**Duodenal metabolites in saline-infused mice after 11 Gy total-body irradiation vs unirradiated controls**

Mice received intravenous saline as controls in an iron-overload model, then a total-body dose of 11 Gy from a cesium-137 source, split into two fractions three hours apart. Duodenum was collected four days later and compared with duodenum from unirradiated saline-infused mice by positive-mode LC-MS. The small-intestinal epithelium renews rapidly and is among the most radiation-sensitive tissues.

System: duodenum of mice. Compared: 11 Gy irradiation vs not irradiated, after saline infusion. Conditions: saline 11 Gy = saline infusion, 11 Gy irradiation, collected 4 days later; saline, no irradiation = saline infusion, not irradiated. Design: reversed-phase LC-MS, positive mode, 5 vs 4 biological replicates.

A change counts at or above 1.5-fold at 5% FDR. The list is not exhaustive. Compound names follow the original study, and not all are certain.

Of 96 compounds compared, none was higher and 1 lower in “saline 11 Gy” than in “saline, no irradiation”.

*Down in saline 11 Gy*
N-Formylkynurenine: 4.7x, 5/5 agree.

N-formylkynurenine is the first product of tryptophan oxidation by indoleamine or tryptophan 2,3-dioxygenase, so its fall points to altered tryptophan–kynurenine metabolism in the irradiated gut. It is a low-level signal in this tissue, and it can also form by non-enzymatic oxidation of tryptophan.